Host proteins co-purifying with E273T versus wild-type dengue virus envelope protein in human Huh7 cells

The E273T substitution in the dengue virus envelope (E) protein arose during serial passage in keratinocytes and enhances infection there, possibly by changing how E proteins pack together on the virion. To test whether it changes host interactions, FLAG-tagged mutant and wild-type E proteins were each expressed alone in Huh7 hepatoma cells. The two sets of anti-FLAG pull-downs were then compared.

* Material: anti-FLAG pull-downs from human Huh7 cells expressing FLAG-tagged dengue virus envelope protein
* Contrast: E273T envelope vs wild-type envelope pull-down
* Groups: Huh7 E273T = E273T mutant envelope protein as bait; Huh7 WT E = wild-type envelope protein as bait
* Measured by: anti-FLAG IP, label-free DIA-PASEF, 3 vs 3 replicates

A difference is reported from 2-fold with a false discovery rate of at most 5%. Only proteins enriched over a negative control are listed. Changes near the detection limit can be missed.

Of 4702 proteins compared, 23 were higher and 4 lower in “Huh7 E273T” than in “Huh7 WT E”.

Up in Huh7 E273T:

| Gene | Name | Factor |
| --- | --- | --- |
| ERCC6L | DNA excision repair protein ERCC-6-like | 3.5x |
| RAPH1 | Ras-associated and pleckstrin homology domains-containing protein 1 | 3.3x |
| FBLN1 | Fibulin-1 | 3.2x |
| MGAT4B | Alpha-1,3-mannosyl-glycoprotein 4-beta-N-acetylglucosaminyltransferase B | 2.9x |
| NRP1 | Neuropilin-1 | 2.6x |
| LDLR | Low-density lipoprotein receptor | 2.5x |
| SDF2 | Stromal cell-derived factor 2 | 2.4x |
| GPC3 | Glypican-3 | 2.4x |
| DCUN1D3 | DCN1-like protein 3 | 2.3x |
| GPRC5C | G-protein coupled receptor family C group 5 member C | 2.3x |
| NQO1 | NAD(P)H dehydrogenase [quinone] 1 | 2.3x |
| SLC47A1 | Multidrug and toxin extrusion protein 1 | 2.3x |
| ST6GAL1 | Beta-galactoside alpha-2,6-sialyltransferase 1 | 2.3x |
| PARP14 | Protein mono-ADP-ribosyltransferase PARP14 | 2.3x |
| AKAP11 | A-kinase anchor protein 11 | 2.2x |
| SMIM7 | Small integral membrane protein 7 | 2.2x |
| CERS1 | Ceramide synthase 1 | 2.2x |
| PJA2 | E3 ubiquitin-protein ligase Praja-2 | 2.1x |
| SRGAP2 | SLIT-ROBO Rho GTPase-activating protein 2 | 2.1x |
| APOE | Apolipoprotein E | 2.1x |
| TOR1AIP2 | Torsin-1A-interacting protein 2 | 2.1x |
| TXNDC11 | Thioredoxin domain-containing protein 11 | 2x |
| PDE8A | High affinity cAMP-specific and IBMX-insensitive 3',5'-cyclic phosphodiesterase 8A | 2x |

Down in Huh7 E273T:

| Symbol | Protein | Factor |
| --- | --- | --- |
| CA4 | Carbonic anhydrase 4 | 3.1x |
| UGT2B7 | UDP-glucuronosyltransferase 2B7 | 2.7x |
| LUC7L | Putative RNA-binding protein Luc7-like 1 | 2.3x |
| RAB1B | Ras-related protein Rab-1B | 2x |

Both baits pull down largely the same host proteins, and the differences are modest, at most about 3.5-fold. Among those slightly higher with the mutant are several glycoproteins that travel through the secretory pathway (LDLR, GPC3, NRP1, APOE, ST6GAL1, MGAT4B) together with the ER factors SDF2 and TXNDC11. The study concluded that the substitution does not alter the envelope protein's host interactions.